# Mkrn1 E3 ubiquitin-protein ligase makorin-1 in Mus musculus [Q9QXP6]

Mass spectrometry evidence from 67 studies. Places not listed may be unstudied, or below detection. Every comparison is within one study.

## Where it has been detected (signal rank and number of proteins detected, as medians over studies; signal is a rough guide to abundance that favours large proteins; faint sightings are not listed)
- morula  no. 950 of 3300 (1 study)
- blastocyst  no. 1600 of 4200 (1 study)
- reticulocytes  no. 1300 of 2000 (1 study)
- gastruloids  no. 2100 of 5500 (1 study)
- embryonic stem cells  no. 2500 of 5400 (18 studies, middle half 2400 to 3000)
- round spermatids  no. 2900 of 5200 (1 study)
- Th2 cells  no. 3800 of 7200 (1 study)
- IMG microglial cells  no. 4100 of 7700 (2 studies, 3800 to 4400)
- mast cells  no. 3800 of 6600 (1 study)
- CD8+ T cells  no. 4200 of 7900 (1 study)
- femur  no. 3800 of 6200 (1 study)
- colon epithelial cells  no. 4200 of 7300 (2 studies, 3600 to 4800)
- MIN6 cells  no. 4500 of 8300 (1 study)
- B16 cells  no. 3800 of 5600 (1 study)
- N9 microglia  no. 4100 of 6300 (1 study)
- CGR8 cells  no. 4000 of 6000 (1 study)
- CD4+ T cells  no. 4500 of 7500 (2 studies, 4200 to 4700)
- pelvis  no. 4000 of 6100 (1 study)
- intestine  no. 4700 of 7800 (2 studies, 4300 to 5200)
- microglia  no. 4800 of 8000 (2 studies, 3400 to 6100)
- BV-2 cells  no. 4800 of 8100 (1 study)
- immortalized bone marrow-derived macrophages  no. 4300 of 6300 (1 study)
- pluripotent stem cells  no. 4600 of 7000 (1 study)
- testis  no. 5400 of 9500 (2 studies, 4500 to 6400)
- bone marrow-derived macrophages  no. 5000 of 7800 (3 studies, 4300 to 5400)
- lymph node T cells  no. 4800 of 7000 (1 study)
- embryonic fibroblasts  no. 5500 of 9000 (1 study)
- T cells  no. 5000 of 7400 (1 study)
- intestinal epithelial cells  no. 5000 of 7300 (1 study)
- spleen  no. 5300 of 8300 (3 studies, 4900 to 5900)
- striatum  no. 6100 of 8800 (1 study)
- brain  no. 6900 of 9900 (1 study)

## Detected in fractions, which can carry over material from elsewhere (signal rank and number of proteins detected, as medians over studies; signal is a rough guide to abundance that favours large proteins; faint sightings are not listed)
- RAW264.7 cells, exosomes  no. 150 of 790 (1 study)
- pluripotent stem cells, chromatin  no. 1600 of 5600 (1 study)

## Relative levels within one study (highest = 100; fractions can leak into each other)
- fractions of 4T1 cells: small extracellular vesicles 100, motile vesicles 36, large extracellular vesicles 31

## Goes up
- anti-CD40 + IL-4 (40 h) vs naive — B cells purified from lymph nodes of adult C57BL/6 mice — 1.7-fold (n=3)
- anti-IgM + IL-4 (40 h) vs naive — B cells purified from lymph nodes of adult C57BL/6 mice — 1.7-fold (n=3)
- blastocyst vs full-grown oocyte — blastocysts from C57BL/6J female x PWK/PhJ male mice, cultured in vitro from 8-cell embryos vs full-grown oocytes of C57BL/6J female mice — quantified only in Blastocyst (n=2)
- 24 h of epiblast-like cell induction vs untreated — mouse embryonic stem cells (E14TG2a) differentiated towards epiblast-like cells — 1.8-fold (n=4)
- epiblast-like stem cells (72 h) vs 2iL ground state — mouse E14Tg2a embryonic stem cells — 1.5-fold (n=3)
- 2iL to serum/LIF for 1 day vs 2iL — mouse E14Tg2a embryonic stem cells — 2.3-fold (n=3)
- 2iL to serum/LIF for 3 days vs 2iL — mouse E14Tg2a embryonic stem cells — 1.7-fold (n=3)
- 2iL to serum/LIF for 7 days vs 2iL — mouse E14Tg2a embryonic stem cells — 1.5-fold (n=3)
- epiblast-like cells (48 h differentiation) vs naive embryonic stem cells, both wild type — epiblast-like cells differentiated for 48 h from mouse J1 embryonic stem cells vs naive mouse J1 embryonic stem cells cultured in 2i/LIF — 1.6-fold (n=3)
- C26 tumour-bearing cachexia vs PBS control, both vehicle-treated — liver of adult male CD2F1 mice — 1.6-fold (n=4)
- IL-4 and IL-33 vs untreated — cultured primary mouse mast cells — 1.5-fold (n=4)
- zygotene vs leptotene spermatocytes — sorted male germ cells from mouse testis — quantified only in Zygotene (n=3)

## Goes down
- TLR9 ligand added vs none, in wild-type B cells stimulated with anti-IgM and anti-CD40 — splenic CD23+ B cells from mice, purified and stimulated in vitro — 1.4-fold (n=4)
- TLR9 ligand added vs none, in Rock1 knockout B cells stimulated with anti-IgM and anti-CD40 — splenic CD23+ B cells from mice, purified and stimulated in vitro — 1.5-fold (n=4)
- 2i + LIF medium vs serum + LIF medium — 46C mouse embryonic stem cells — 1.7-fold (n=2)
- 96 h vs 0 h — mouse embryonic stem cell-derived gastruloids — 1.7-fold (n=3)
- 120 h vs 0 h — mouse embryonic stem cell-derived gastruloids — 1.9-fold (n=3)
- 24 h 2D culture of primary hepatocytes vs whole liver — primary hepatocytes isolated from liver of adult male C57BL/6NTac mice and 2D-cultured vs liver of adult male C57BL/6NTac mice — 3.7-fold (n=8)
- NHWD870 (4 mg/kg, 3 weeks) vs untreated — testis of six-week-old male C57 mice — 1.5-fold (n=3)

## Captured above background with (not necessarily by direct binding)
- FLAG-Eif4a2 isoform 1 pull-down vs empty FLAG vector — anti-FLAG pull-downs from Eif4a2-knockout mouse embryonic stem cells — quantified only in Eif4a2 iso1 (n=3)
- FLAG-Eif4a2 PTC pull-down vs empty FLAG vector — anti-FLAG pull-downs from Eif4a2-knockout mouse embryonic stem cells — quantified only in Eif4a2 PTC (n=3)

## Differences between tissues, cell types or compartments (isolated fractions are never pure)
- MoVes vs small EVs — extracellular vesicles from mouse 4T1 breast cancer cells — 2.4-fold lower (n=3)

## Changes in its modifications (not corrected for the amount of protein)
- Y97 phosphotyrosine (Q9QXP6): Fgfr2 lacking exon 18 vs full-length Fgfr2 — mouse NMuMG mammary epithelial cells stably expressing the indicated construct — 2.3-fold higher (n=3)